**Tc00.1047053506985.30 (Proteasome subunit alpha type) in Trypanosoma cruzi [Q4D144]**

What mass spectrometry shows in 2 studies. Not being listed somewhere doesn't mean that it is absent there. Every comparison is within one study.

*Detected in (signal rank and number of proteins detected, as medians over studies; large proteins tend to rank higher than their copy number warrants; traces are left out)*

- epimastigotes | no. 260 of 7500 (1 study)
- amastigotes | no. 340 of 4700 (1 study)
- trypomastigotes | no. 320 of 3400 (1 study)
- cultured cells | no. 1000 of 1900 (1 study)